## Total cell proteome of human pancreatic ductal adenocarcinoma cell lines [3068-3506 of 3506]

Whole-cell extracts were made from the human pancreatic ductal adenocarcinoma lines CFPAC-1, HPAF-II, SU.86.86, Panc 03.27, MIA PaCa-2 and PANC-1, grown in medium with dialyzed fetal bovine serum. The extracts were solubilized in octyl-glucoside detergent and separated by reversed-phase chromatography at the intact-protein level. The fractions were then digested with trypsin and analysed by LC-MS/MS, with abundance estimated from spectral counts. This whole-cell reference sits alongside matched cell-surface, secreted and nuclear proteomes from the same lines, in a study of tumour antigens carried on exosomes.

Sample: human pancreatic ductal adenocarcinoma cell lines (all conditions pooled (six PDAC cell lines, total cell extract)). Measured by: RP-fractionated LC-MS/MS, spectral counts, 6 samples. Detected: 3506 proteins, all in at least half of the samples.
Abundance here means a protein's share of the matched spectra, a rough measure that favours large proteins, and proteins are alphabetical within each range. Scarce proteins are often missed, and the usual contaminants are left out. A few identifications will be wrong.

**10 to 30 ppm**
AAGAB (Alpha- and gamma-adaptin-binding protein p34) [Q6PD74]; ABRAXAS2 (BRISC complex subunit Abraxas 2) [Q15018]; AIF1L (Allograft inflammatory factor 1-like) [Q9BQI0]; AKAP8L (A-kinase anchor protein 8-like) [Q9ULX6]; ALPP (Alkaline phosphatase, placental type) [P05187]; ANKLE2 (Ankyrin repeat and LEM domain-containing protein 2) [Q86XL3]; ANLN (Anillin) [Q9NQW6]; ARHGEF2 (Rho guanine nucleotide exchange factor 2) [Q92974]; ARID4B (AT-rich interactive domain-containing protein 4B) [Q4LE39]; ARK2N (Protein ARK2N) [Q96B23]; ASB9 (Ankyrin repeat and SOCS box protein 9) [Q96DX5]; ASH2L (Set1/Ash2 histone methyltransferase complex subunit ASH2) [Q9UBL3]; ASRGL1 (Isoaspartyl peptidase/L-asparaginase) [Q7L266]; ATF7 (Cyclic AMP-dependent transcription factor ATF-7) [P17544]; ATPAF2 (ATP synthase mitochondrial F1 complex assembly factor 2) [Q8N5M1]; ATXN3 (Ataxin-3) [P54252]; AUP1 (Lipid droplet-regulating VLDL assembly factor AUP1) [Q9Y679]; BAG4 (BAG family molecular chaperone regulator 4) [O95429]; BCL9 (B-cell CLL/lymphoma 9 protein) [O00512]; BICD1 (Protein bicaudal D homolog 1) [Q96G01]; BLOC1S3 (Biogenesis of lysosome-related organelles complex 1 subunit 3) [Q6QNY0]; BLTP1 (Bridge-like lipid transfer protein family member 1) [Q2LD37]; BNIP1 (Vesicle transport protein SEC20) [Q12981]; BOP1 (Ribosome biogenesis protein BOP1) [Q14137].
BPHL (Serine hydrolase BPHL) [Q86WA6]; C1orf198 (Uncharacterized protein C1orf198) [Q9H425]; C4orf33 (UPF0462 protein C4orf33) [Q8N1A6]; C8orf88 (Uncharacterized protein C8orf88) [P0DMB2]; CARMIL1 (F-actin-uncapping protein LRRC16A) [Q5VZK9]; CASP4 (Caspase-4) [P49662]; CAV2 (Caveolin-2) [P51636]; CC2D1B (Coiled-coil and C2 domain-containing protein 1B) [Q5T0F9]; CCDC88C (Protein Daple) [Q9P219]; CCDC91 (Coiled-coil domain-containing protein 91) [Q7Z6B0]; CD151 (CD151 antigen) [P48509]; CD276 (CD276 antigen) [Q5ZPR3]; CDC42EP2 (Cdc42 effector protein 2) [O14613]; CDCA3 (Cell division cycle-associated protein 3) [Q99618]; CDK12 (Cyclin-dependent kinase 12) [Q9NYV4]; CEBPB (CCAAT/enhancer-binding protein beta) [P17676]; CENPF (Centromere protein F) [P49454]; CFAP20 (Cilia- and flagella-associated protein 20) [Q9Y6A4]; CHCHD1 (Small ribosomal subunit protein mS37) [Q96BP2]; CIAO2B (Cytosolic iron-sulfur assembly component 2B) [Q9Y3D0]; CIC (Protein capicua homolog) [Q96RK0]; CLDN1 (Claudin-1) [O95832]; CLPB (Mitochondrial disaggregase) [Q9H078]; CLPX (ATP-dependent clpX-like chaperone, mitochondrial) [O76031].
CNNM4 (Metal transporter CNNM4) [Q6P4Q7]; CNPY4 (Protein canopy homolog 4) [Q8N129]; COIL (Coilin) [P38432]; COMMD6 (COMM domain-containing protein 6) [Q7Z4G1]; CP (Ceruloplasmin) [P00450]; CRLF3 (Cytokine receptor-like factor 3) [Q8IUI8]; CSNK2A2 (Casein kinase II subunit alpha') [P19784]; CTDP1 (RNA polymerase II subunit A C-terminal domain phosphatase) [Q9Y5B0]; CUEDC1 (CUE domain-containing protein 1) [Q9NWM3]; CUEDC2 (CUE domain-containing protein 2) [Q9H467]; CYB5R1 (NADH-cytochrome b5 reductase 1) [Q9UHQ9]; CYHR1 (Isoform of Q6ZMK1, Isoform 2 of Cysteine and histidine-rich protein 1) [Q6ZMK1]; CYP27A1 (Sterol 26-hydroxylase, mitochondrial) [Q02318]; DAG1 (Dystroglycan 1) [Q14118]; DCP1A (mRNA-decapping enzyme 1A) [Q9NPI6]; DCTN4 (Dynactin subunit 4) [Q9UJW0]; DCUN1D5 (DCN1-like protein 5) [Q9BTE7]; DDX53 (Probable ATP-dependent RNA helicase DDX53) [Q86TM3]; DERA (Deoxyribose-phosphate aldolase) [Q9Y315]; DGUOK (Deoxyguanosine kinase, mitochondrial) [Q16854]; DHRS2 (Dehydrogenase/reductase SDR family member 2, mitochondrial) [Q13268]; DHX36 (ATP-dependent DNA/RNA helicase DHX36) [Q9H2U1]; DHX38 (Pre-mRNA-splicing factor ATP-dependent RNA helicase PRP16) [Q92620]; DIS3L2 (DIS3-like exonuclease 2) [Q8IYB7].
DOCK5 (Dedicator of cytokinesis protein 5) [Q9H7D0]; DSN1 (Kinetochore-associated protein DSN1 homolog) [Q9H410]; DUSP23 (Dual specificity protein phosphatase 23) [Q9BVJ7]; EI24 (Etoposide-induced protein 2.4 homolog) [O14681]; EIF2B5 (Translation initiation factor eIF2B subunit epsilon) [Q13144]; ELF2 (ETS-related transcription factor Elf-2) [Q15723]; ENDOD1 (Endonuclease domain-containing 1 protein) [O94919]; EPN3 (Epsin-3) [Q9H201]; ERICH5 (Glutamate-rich protein 5) [Q6P6B1]; EXOSC2 (Exosome complex component RRP4) [Q13868]; FAM210B (Protein FAM210B, mitochondrial) [Q96KR6]; FBXL18 (F-box/LRR-repeat protein 18) [Q96ME1]; FBXO44 (F-box only protein 44) [Q9H4M3]; FECH (Ferrochelatase, mitochondrial) [P22830]; FHL2 (Isoform of Q14192, Four and a half LIM domains protein 2) [A0A0A0MSG2]; FILIP1L (Filamin A-interacting protein 1-like) [Q4L180]; GALK1 (Galactokinase) [P51570]; GATAD2A (Transcriptional repressor p66-alpha) [Q86YP4]; GATM (Glycine amidinotransferase, mitochondrial) [P50440]; GBF1 (Golgi-specific brefeldin A-resistance guanine nucleotide exchange factor 1) [Q92538]; GEMIN6 (Gem-associated protein 6) [Q8WXD5]; GFER (FAD-linked sulfhydryl oxidase ALR) [P55789]; GNL1 (Guanine nucleotide-binding protein-like 1) [P36915]; GPHN (Gephyrin) [Q9NQX3].
GRB7 (Growth factor receptor-bound protein 7) [Q14451]; GSE1 (Genetic suppressor element 1) [Q14687]; GTF2B (Transcription initiation factor IIB) [Q00403]; HAAO (Isoform of P46952, 3-hydroxyanthranilate 3,4-dioxygenase) [C9IY88]; HERC4 (Probable E3 ubiquitin-protein ligase HERC4) [Q5GLZ8]; HINT3 (Adenosine 5'-monophosphoramidase HINT3) [Q9NQE9]; HOMER3 (Homer protein homolog 3) [Q9NSC5]; HOXB6 (Homeobox protein Hox-B6) [P17509]; HPGD (15-hydroxyprostaglandin dehydrogenase [NAD(+)]) [P15428]; HPSE (Heparanase) [Q9Y251]; IFIT5 (Interferon-induced protein with tetratricopeptide repeats 5) [Q13325]; IFT74 (Intraflagellar transport protein 74 homolog) [Q96LB3]; ILK (Scaffold protein ILK) [Q13418]; ILVBL (2-hydroxyacyl-CoA lyase 2) [A1L0T0]; IPO11 (Importin-11) [Q9UI26]; ISG20 (Interferon-stimulated gene 20 kDa protein) [Q96AZ6]; JAGN1 (Protein jagunal homolog 1) [Q8N5M9]; JUND (Transcription factor JunD) [P17535]; KIAA1143 (Uncharacterized protein KIAA1143) [Q96AT1]; KIF4A (Chromosome-associated kinesin KIF4A) [O95239]; LGALSL (Galectin-related protein) [Q3ZCW2]; LIMS3 (LIM and senescent cell antigen-like-containing domain protein 3) [P0CW19]; LRBA (Lipopolysaccharide-responsive and beige-like anchor protein) [P50851]; LRCH4 (Leucine-rich repeat and calponin homology domain-containing protein 4) [O75427].
LRRC57 (Leucine-rich repeat-containing protein 57) [Q8N9N7]; LYZ (Lysozyme C) [P61626]; MAGED1 (Melanoma-associated antigen D1) [Q9Y5V3]; MANBA (Beta-mannosidase) [O00462]; MAP2K3 (Dual specificity mitogen-activated protein kinase kinase 3) [P46734]; MAP4K4 (Mitogen-activated protein kinase kinase kinase kinase 4) [O95819]; MAP7 (Ensconsin) [Q14244]; MAPRE2 (Microtubule-associated protein RP/EB family member 2) [Q15555]; MARVELD2 (MARVEL domain-containing protein 2) [Q8N4S9]; MB (Myoglobin) [P02144]; MCEE (Methylmalonyl-CoA epimerase, mitochondrial) [Q96PE7]; MCM5 (Isoform of P33992, DNA replication licensing factor MCM5) [B1AHA9]; METTL1 (tRNA (guanine-N(7)-)-methyltransferase) [Q9UBP6]; MFGE8 (Lactadherin) [Q08431]; MNAT1 (CDK-activating kinase assembly factor MAT1) [P51948]; MOCS2 (Molybdopterin synthase catalytic subunit) [O96007]; MRPL21 (Large ribosomal subunit protein bL21m) [Q7Z2W9]; MRPL30 (Large ribosomal subunit protein uL30m) [Q8TCC3]; MRPL33 (Large ribosomal subunit protein bL33m) [O75394]; MRPL34 (Isoform of Q9BQ48, 39S ribosomal protein L34, mitochondrial) [M0R093]; MRPL42 (Large ribosomal subunit protein mL42) [Q9Y6G3]; MRPL51 (Large ribosomal subunit protein mL51) [Q4U2R6]; MRPS16 (Small ribosomal subunit protein bS16m) [Q9Y3D3]; MRPS21 (Small ribosomal subunit protein bS21m) [P82921].
MRPS28 (Isoform of Q9Y2Q9, 28S ribosomal protein S28, mitochondrial) [H7C5V3]; MSRA (Mitochondrial peptide methionine sulfoxide reductase) [Q9UJ68]; MTHFR (Methylenetetrahydrofolate reductase (NADPH)) [P42898]; MUC19 (Mucin-19) [Q7Z5P9]; N4BP1 (NEDD4-binding protein 1) [O75113]; NACC1 (Nucleus accumbens-associated protein 1) [Q96RE7]; NAXD (ATP-dependent (S)-NAD(P)H-hydrate dehydratase) [Q8IW45]; NCALD (Neurocalcin-delta) [P61601]; NCKAP1 (Nck-associated protein 1) [Q9Y2A7]; NCOA3 (Nuclear receptor coactivator 3) [Q9Y6Q9]; NDFIP1 (NEDD4 family-interacting protein 1) [Q9BT67]; NDUFA3 (NADH dehydrogenase [ubiquinone] 1 alpha subcomplex subunit 3) [O95167]; NDUFA4 (Cytochrome c oxidase subunit NDUFA4) [O00483]; NDUFA7 (NADH dehydrogenase [ubiquinone] 1 alpha subcomplex subunit 7) [O95182]; NDUFB1 (NADH dehydrogenase [ubiquinone] 1 beta subcomplex subunit 1) [O75438]; NDUFB3 (NADH dehydrogenase [ubiquinone] 1 beta subcomplex subunit 3) [O43676]; NDUFB5 (NADH dehydrogenase [ubiquinone] 1 beta subcomplex subunit 5, mitochondrial) [O43674]; NEK9 (Serine/threonine-protein kinase Nek9) [Q8TD19]; NELFE (Negative elongation factor E) [P18615]; NOC2L (Nucleolar complex protein 2 homolog) [Q9Y3T9]; NOPCHAP1 (NOP protein chaperone 1) [Q8N5I9]; NRBF2 (Nuclear receptor-binding factor 2) [Q96F24]; NRP1 (Neuropilin-1) [O14786]; NSMCE1 (Non-structural maintenance of chromosomes element 1 homolog) [Q8WV22].
NUBPL (Iron-sulfur cluster transfer protein NUBPL) [Q8TB37]; NUDT19 (Acyl-coenzyme A diphosphatase NUDT19) [A8MXV4]; NUP188 (Nucleoporin NUP188) [Q5SRE5]; NUP35 (Nucleoporin NUP35) [Q8NFH5]; NWD1 (NACHT domain- and WD repeat-containing protein 1) [Q149M9]; OAS2 (2'-5'-oligoadenylate synthase 2) [P29728]; ORMDL1 (ORM1-like protein 1) [Q9P0S3]; PABPN1 (Polyadenylate-binding protein 2) [Q86U42]; PACS1 (Phosphofurin acidic cluster sorting protein 1) [Q6VY07]; PALM2AKAP2 (PALM2-AKAP2 fusion protein) [Q9Y2D5]; PAPSS2 (Bifunctional 3'-phosphoadenosine 5'-phosphosulfate synthase 2) [O95340]; PARN (Poly(A)-specific ribonuclease PARN) [O95453]; PCM1 (Pericentriolar material 1 protein) [Q15154]; PCSK9 (Proprotein convertase subtilisin/kexin type 9) [Q8NBP7]; PDGFRB (Platelet-derived growth factor receptor beta) [P09619]; PDXDC1 (Pyridoxal-dependent decarboxylase domain-containing protein 1) [Q6P996]; PEF1 (Peflin) [Q9UBV8]; PFKM (ATP-dependent 6-phosphofructokinase, muscle type) [P08237]; PHF5A (PHD finger-like domain-containing protein 5A) [Q7RTV0]; PHLDB1 (Pleckstrin homology-like domain family B member 1) [Q86UU1]; PIP4K2B (Phosphatidylinositol 5-phosphate 4-kinase type-2 beta) [P78356]; PLEK2 (Pleckstrin-2) [Q9NYT0]; PLEKHO2 (Pleckstrin homology domain-containing family O member 2) [Q8TD55]; PLSCR1 (Phospholipid scramblase 1) [O15162].
PLXNA1 (Plexin-A1) [Q9UIW2]; PNO1 (RNA-binding protein PNO1) [Q9NRX1]; POLB (DNA polymerase beta) [P06746]; POLDIP2 (Polymerase delta-interacting protein 2) [Q9Y2S7]; POLR2B (DNA-directed RNA polymerase II subunit RPB2) [P30876]; POU2F1 (POU domain, class 2, transcription factor 1) [P14859]; PPP1R14A (Protein phosphatase 1 regulatory subunit 14A) [Q96A00]; PPP1R9B (Neurabin-2) [Q96SB3]; PRPF19 (Pre-mRNA-processing factor 19) [Q9UMS4]; PRPF6 (Pre-mRNA-processing factor 6) [O94906]; PTGR2 (Prostaglandin reductase 2) [Q8N8N7]; PTPN6 (Tyrosine-protein phosphatase non-receptor type 6) [P29350]; PTPRK (Receptor-type tyrosine-protein phosphatase kappa) [Q15262]; RAB11FIP5 (Isoform of Q9BXF6, Rab11 family-interacting protein 5) [A0A1B0GTL5]; RAB12 (Ras-related protein Rab-12) [Q6IQ22]; RAB22A (Ras-related protein Rab-22A) [Q9UL26]; RAB25 (Ras-related protein Rab-25) [P57735]; RABGEF1 (Rab5 GDP/GTP exchange factor) [Q9UJ41]; RABL3 (Rab-like protein 3) [Q5HYI8]; RAMAC (RNA guanine-N7 methyltransferase activating subunit) [Q9BTL3]; RBM28 (RNA-binding protein 28) [Q9NW13]; RETREG2 (Reticulophagy regulator 2) [Q8NC44]; RIC8A (Chaperone Ric-8A) [Q9NPQ8]; RIF1 (Telomere-associated protein RIF1) [Q5UIP0].
RIPK2 (Receptor-interacting serine/threonine-protein kinase 2) [O43353]; RNF25 (E3 ubiquitin-protein ligase RNF25) [Q96BH1]; RPP14 (Ribonuclease P protein subunit p14) [O95059]; RPS4Y1 (Small ribosomal subunit protein eS4, Y isoform 1) [P22090]; RRM1 (Ribonucleoside-diphosphate reductase large subunit) [P23921]; RRP1 (Ribosomal RNA processing protein 1 homolog A) [P56182]; SDC1 (Syndecan-1) [P18827]; SEC61A1 (Protein transport protein Sec61 subunit alpha isoform 1) [P61619]; SH3RF1 (E3 ubiquitin-protein ligase SH3RF1) [Q7Z6J0]; SHROOM3 (Protein Shroom3) [Q8TF72]; SIRT3 (NAD-dependent protein deacetylase sirtuin-3, mitochondrial) [Q9NTG7]; SLC35B2 (Adenosine 3'-phospho 5'-phosphosulfate transporter 1) [Q8TB61]; SLC38A10 (Solute carrier family 38 member 10) [Q9HBR0]; SLX9 (Ribosome biogenesis protein SLX9 homolog) [Q9NSI2]; SMYD5 (Protein-lysine N-trimethyltransferase SMYD5) [Q6GMV2]; SNAPIN (SNARE-associated protein Snapin) [O95295]; SPAST (Spastin) [Q9UBP0]; SPTY2D1 (Protein SPT2 homolog) [Q68D10]; SRD5A3 (Polyprenal reductase) [Q9H8P0]; SRFBP1 (Serum response factor-binding protein 1) [Q8NEF9]; SRGAP2 (SLIT-ROBO Rho GTPase-activating protein 2) [O75044]; STAG1 (Cohesin subunit SA-1) [Q8WVM7]; STK32C (Serine/threonine-protein kinase 32C) [Q86UX6]; STRN (Striatin) [O43815].
STT3B (Dolichyl-diphosphooligosaccharide--protein glycosyltransferase subunit STT3B) [Q8TCJ2]; STXBP3 (Syntaxin-binding protein 3) [O00186]; SUPT5H (Transcription elongation factor SPT5) [O00267]; SUPT6H (Transcription elongation factor SPT6) [Q7KZ85]; SURF2 (Surfeit locus protein 2) [Q15527]; SYF2 (Pre-mRNA-splicing factor SYF2) [O95926]; TAOK3 (Serine/threonine-protein kinase TAO3) [Q9H2K8]; THOC5 (THO complex subunit 5) [Q13769]; TLK1 (Serine/threonine-protein kinase tousled-like 1) [Q9UKI8]; TMC5 (Transmembrane channel-like protein 5) [Q6UXY8]; TMEM126A (Transmembrane protein 126A) [Q9H061]; TMEM65 (Transmembrane protein 65) [Q6PI78]; TNS4 (Tensin-4) [Q8IZW8]; TOP2B (Isoform of Q02880, DNA topoisomerase 2-beta) [H7BZ82]; TP53BP2 (Apoptosis-stimulating of p53 protein 2) [Q13625]; TRAM1 (Translocating chain-associated membrane protein 1) [Q15629]; TRAPPC2 (Trafficking protein particle complex subunit 2) [P0DI81]; TRMT61A (tRNA (adenine(58)-N(1))-methyltransferase catalytic subunit TRMT61A) [Q96FX7]; TXNL4A (Thioredoxin-like protein 4A) [P83876]; UBAP1 (Ubiquitin-associated protein 1) [Q9NZ09]; UBE2V2 (Ubiquitin-conjugating enzyme E2 variant 2) [Q15819]; UGT8 (2-hydroxyacylsphingosine 1-beta-galactosyltransferase) [Q16880]; UNG (Uracil-DNA glycosylase) [P13051]; UPP1 (Uridine phosphorylase 1) [Q16831].
USP39 (Ubiquitin carboxyl-terminal hydrolase 39) [Q53GS9]; VAMP4 (Vesicle-associated membrane protein 4) [O75379]; VMA22 (Vacuolar ATPase assembly protein VMA22) [Q96NT0]; WAC (WW domain-containing adapter protein with coiled-coil) [Q9BTA9]; WASF2 (Actin-binding protein WASF2) [Q9Y6W5]; WDR36 (WD repeat-containing protein 36) [Q8NI36]; WIZ (Protein Wiz) [O95785]; WRNIP1 (ATPase WRNIP1) [Q96S55]; ZNF217 (Zinc finger protein 217) [O75362]; ZNF609 (Zinc finger protein 609) [O15014]; ZNF638 (Zinc finger protein 638) [Q14966].

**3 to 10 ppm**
AARSD1 (Alanyl-tRNA editing protein Aarsd1) [Q9BTE6]; ABCC3 (ATP-binding cassette sub-family C member 3) [O15438]; ALG12 (Dol-P-Man:Man(7)GlcNAc(2)-PP-Dol alpha-1,6-mannosyltransferase) [Q9BV10]; AP1G1 (AP-1 complex subunit gamma-1) [O43747]; ARAP1 (Arf-GAP with Rho-GAP domain, ANK repeat and PH domain-containing protein 1) [Q96P48]; ARB2A (Cotranscriptional regulator ARB2A) [Q8WUF8]; ARID2 (AT-rich interactive domain-containing protein 2) [Q68CP9]; ASCC1 (Activating signal cointegrator 1 complex subunit 1) [Q8N9N2]; ATG12 (Ubiquitin-like protein ATG12) [O94817]; ATG2B (Autophagy-related protein 2 homolog B) [Q96BY7]; ATP6V0A2 (V-type proton ATPase 116 kDa subunit a 2) [Q9Y487]; ATP6V0C (V-type proton ATPase 16 kDa proteolipid subunit c) [P27449]; ATRX (Transcriptional regulator ATRX) [P46100].
ATXN7L3B (Ataxin-7-like protein 3B) [Q96GX2]; BORCS7 (BLOC-1-related complex subunit 7) [Q96B45]; BRI3BP (BRI3-binding protein) [Q8WY22]; C9orf40 (Uncharacterized protein C9orf40) [Q8IXQ3]; CCDC51 (Mitochondrial potassium channel) [Q96ER9]; CDK9 (Cyclin-dependent kinase 9) [P50750]; CDKN2AIPNL (CDKN2AIP N-terminal-like protein) [Q96HQ2]; CERS6 (Ceramide synthase 6) [Q6ZMG9]; CHKA (Choline kinase alpha) [P35790]; CHMP2A (Charged multivesicular body protein 2a) [O43633]; CLDND1 (Claudin domain-containing protein 1) [Q9NY35]; CNOT10 (CCR4-NOT transcription complex subunit 10) [Q9H9A5]; COBL (Protein cordon-bleu) [O75128].
COG5 (Conserved oligomeric Golgi complex subunit 5) [Q9UP83]; COL1A2 (Collagen alpha-2(I) chain) [P08123]; COMMD10 (COMM domain-containing protein 10) [Q9Y6G5]; COQ7 (NADPH-dependent 3-demethoxyubiquinone 3-hydroxylase, mitochondrial) [Q99807]; CRACD (Capping protein-inhibiting regulator of actin dynamics) [Q6ZU35]; CRCP (DNA-directed RNA polymerase III subunit RPC9) [O75575]; CTAGE15 (cTAGE family member 15) [A4D2H0]; CYBC1 (Cytochrome b-245 chaperone 1) [Q9BQA9]; DGAT1 (Diacylglycerol O-acyltransferase 1) [O75907]; DHRS9 (Dehydrogenase/reductase SDR family member 9) [Q9BPW9]; DNAH8 (Dynein axonemal heavy chain 8) [Q96JB1]; DRG2 (Developmentally-regulated GTP-binding protein 2) [P55039]; DYRK1A (Dual specificity tyrosine-phosphorylation-regulated kinase 1A) [Q13627].
EAPP (E2F-associated phosphoprotein) [Q56P03]; EARS2 (Nondiscriminating glutamyl-tRNA synthetase EARS2, mitochondrial) [Q5JPH6]; EFNB1 (Ephrin-B1) [P98172]; EIF4ENIF1 (Eukaryotic translation initiation factor 4E transporter) [Q9NRA8]; ENG (Isoform of P17813, Endoglin) [F5GX88]; EP400 (E1A-binding protein p400) [Q96L91]; EPM2AIP1 (EPM2A-interacting protein 1) [Q7L775]; EPS8L3 (Epidermal growth factor receptor kinase substrate 8-like protein 3) [Q8TE67]; ESRP1 (Epithelial splicing regulatory protein 1) [Q6NXG1]; FERMT1 (Fermitin family homolog 1) [Q9BQL6]; FKBP14 (Peptidyl-prolyl cis-trans isomerase FKBP14) [Q9NWM8]; GASK1B (Golgi-associated kinase 1B) [Q6UWH4]; GINS2 (DNA replication complex GINS protein PSF2) [Q9Y248].
GNPTG (N-acetylglucosamine-1-phosphotransferase subunit gamma) [Q9UJJ9]; GOLGA1 (Golgin subfamily A member 1) [Q92805]; GOSR1 (Golgi SNAP receptor complex member 1) [O95249]; GPD1L (Glycerol-3-phosphate dehydrogenase 1-like protein) [Q8N335]; GSK3B (Glycogen synthase kinase-3 beta) [P49841]; HABP4 (Intracellular hyaluronan-binding protein 4) [Q5JVS0]; HDDC3 (Guanosine-3',5'-bis(diphosphate) 3'-pyrophosphohydrolase MESH1) [Q8N4P3]; HEXIM2 (Protein HEXIM2) [Q96MH2]; HMG20A (High mobility group protein 20A) [Q9NP66]; HSPBP1 (Hsp70-binding protein 1) [Q9NZL4]; IGFN1 (Immunoglobulin-like and fibronectin type III domain-containing protein 1) [Q86VF2]; IQGAP2 (Ras GTPase-activating-like protein IQGAP2) [Q13576]; IREB2 (Iron-responsive element-binding protein 2) [P48200].
ISOC1 (Isochorismatase domain-containing protein 1) [Q96CN7]; KIF27 (Kinesin-like protein KIF27) [Q86VH2]; KIF3C (Kinesin-like protein KIF3C) [O14782]; KIF5C (Kinesin heavy chain isoform 5C) [O60282]; LIG1 (DNA ligase 1) [P18858]; LIG3 (DNA ligase 3) [P49916]; LIPH (Lipase member H) [Q8WWY8]; MAGI1 (Membrane-associated guanylate kinase, WW and PDZ domain-containing protein 1) [Q96QZ7]; MAN2B2 (Epididymis-specific alpha-mannosidase) [Q9Y2E5]; MARK2 (Serine/threonine-protein kinase MARK2) [Q7KZI7]; MECR (Enoyl-[acyl-carrier-protein] reductase, mitochondrial) [Q9BV79]; MED28 (Mediator of RNA polymerase II transcription subunit 28) [Q9H204]; MED7 (Mediator of RNA polymerase II transcription subunit 7) [O43513].
METTL26 (Methyltransferase-like 26) [Q96S19]; METTL3 (N(6)-adenosine-methyltransferase catalytic subunit METTL3) [Q86U44]; MID1IP1 (Mid1-interacting protein 1) [Q9NPA3]; MRPL14 (Large ribosomal subunit protein uL14m) [Q6P1L8]; MT-ND5 (NADH-ubiquinone oxidoreductase chain 5) [P03915]; MTG2 (Mitochondrial ribosome-associated GTPase 2) [Q9H4K7]; MTHFD1L (Monofunctional C1-tetrahydrofolate synthase, mitochondrial) [Q6UB35]; MUC5AC (Mucin-5AC) [P98088]; NCK2 (Cytoplasmic protein NCK2) [O43639]; NCLN (BOS complex subunit NCLN) [Q969V3]; NCOA7 (Nuclear receptor coactivator 7) [Q8NI08]; NDUFA13 (NADH dehydrogenase [ubiquinone] 1 alpha subcomplex subunit 13) [Q9P0J0]; NDUFAF7 (Protein arginine methyltransferase NDUFAF7, mitochondrial) [Q7L592].
NDUFV1 (NADH dehydrogenase [ubiquinone] flavoprotein 1, mitochondrial) [P49821]; NIF3L1 (NIF3-like protein 1) [Q9GZT8]; NOL7 (U3 small nucleolar RNA-associated protein NOL7) [Q9UMY1]; NUMBL (Numb-like protein) [Q9Y6R0]; OTUD7B (OTU domain-containing protein 7B) [Q6GQQ9]; PANX1 (Pannexin-1) [Q96RD7]; PKP2 (Plakophilin-2) [Q99959]; PLPP1 (Phospholipid phosphatase 1) [O14494]; POLD2 (DNA polymerase delta subunit 2) [P49005]; POLD4 (DNA polymerase delta subunit 4) [Q9HCU8]; POLR1E (DNA-directed RNA polymerase I subunit RPA49) [Q9GZS1]; POLR2C (DNA-directed RNA polymerase II subunit RPB3) [P19387]; PPAT (Amidophosphoribosyltransferase) [Q06203].
PPIL4 (Peptidyl-prolyl cis-trans isomerase-like 4) [Q8WUA2]; PRAG1 (Inactive tyrosine-protein kinase PRAG1) [Q86YV5]; PRPS2 (Ribose-phosphate pyrophosphokinase 2) [P11908]; PRPSAP2 (Phosphoribosyl pyrophosphate synthase-associated protein 2) [O60256]; PTP4A2 (Protein tyrosine phosphatase type IVA 2) [Q12974]; PTRH1 (Peptidyl-tRNA hydrolase) [Q86Y79]; RABEP1 (Rab GTPase-binding effector protein 1) [Q15276]; RANBP9 (Ran-binding protein 9) [Q96S59]; RB1 (Retinoblastoma-associated protein) [P06400]; RBM15 (RNA-binding protein 15) [Q96T37]; RFXAP (Regulatory factor X-associated protein) [O00287]; RMI2 (RecQ-mediated genome instability protein 2) [Q96E14]; RNASEH2B (Ribonuclease H2 subunit B) [Q5TBB1].
RPL36A (Large ribosomal subunit protein eL42) [P83881]; RPP40 (Ribonuclease P protein subunit p40) [O75818]; RREB1 (Ras-responsive element-binding protein 1) [Q92766]; RRN3 (RNA polymerase I-specific transcription initiation factor RRN3) [Q9NYV6]; SAP18 (Histone deacetylase complex subunit SAP18) [O00422]; SCN10A (Sodium channel protein type 10 subunit alpha) [Q9Y5Y9]; SEPT8 (Isoform of Q92599, Septin-8) [F8W8I8]; SETD7 (Histone-lysine N-methyltransferase SETD7) [Q8WTS6]; SFXN3 (Sideroflexin-3) [Q9BWM7]; SGPP1 (Sphingosine-1-phosphate phosphatase 1) [Q9BX95]; SIRT1 (NAD-dependent protein deacetylase sirtuin-1) [Q96EB6]; SLC1A5 (Neutral amino acid transporter B(0)) [Q15758]; SMIM13 (Small integral membrane protein 13) [P0DJ93].
SMN1 (Survival motor neuron protein) [Q16637]; SP1 (Transcription factor Sp1) [P08047]; SPRY1 (Protein sprouty homolog 1) [O43609]; SPRY4 (Protein sprouty homolog 4) [Q9C004]; SRGAP1 (SLIT-ROBO Rho GTPase-activating protein 1) [Q7Z6B7]; STEAP2 (Metalloreductase STEAP2) [Q8NFT2]; STK4 (Serine/threonine-protein kinase 4) [Q13043]; STX10 (Syntaxin-10) [O60499]; SYNRG (Synergin gamma) [Q9UMZ2]; TFAP4 (Transcription factor AP-4) [Q01664]; TMEM35B (Transmembrane protein 35B) [Q8NCS4]; TMEM59 (Transmembrane protein 59) [Q9BXS4]; TPPP (Tubulin polymerization-promoting protein) [O94811].
TRAFD1 (TRAF-type zinc finger domain-containing protein 1) [O14545]; TRIM33 (E3 ubiquitin-protein ligase TRIM33) [Q9UPN9]; TRUB1 (Pseudouridylate synthase TRUB1) [Q8WWH5]; TSC22D1 (TSC22 domain family protein 1) [Q15714]; TSEN15 (tRNA-splicing endonuclease subunit Sen15) [Q8WW01]; TXNDC15 (Thioredoxin domain-containing protein 15) [Q96J42]; UBE2B (Ubiquitin-conjugating enzyme E2 B) [P63146]; UTRN (Utrophin) [P46939]; VAMP7 (Vesicle-associated membrane protein 7) [P51809]; VEZT (Vezatin) [Q9HBM0]; VHL (von Hippel-Lindau disease tumor suppressor) [P40337]; VMA12 (Vacuolar ATPase assembly protein VMA12) [Q8N511]; VPS13D (Intermembrane lipid transfer protein VPS13D) [Q5THJ4].
VPS37C (Vacuolar protein sorting-associated protein 37C) [A5D8V6]; VPS4A (Vacuolar protein sorting-associated protein 4A) [Q9UN37]; YIF1B (Protein YIF1B) [Q5BJH7]; ZFP91 (E3 ubiquitin-protein ligase ZFP91) [Q96JP5]; ZHX2 (Zinc fingers and homeoboxes protein 2) [Q9Y6X8]; ZMYM3 (Zinc finger MYM-type protein 3) [Q14202]; ZNF281 (Zinc finger protein 281) [Q9Y2X9]; ZNF483 (Zinc finger protein 483) [Q8TF39].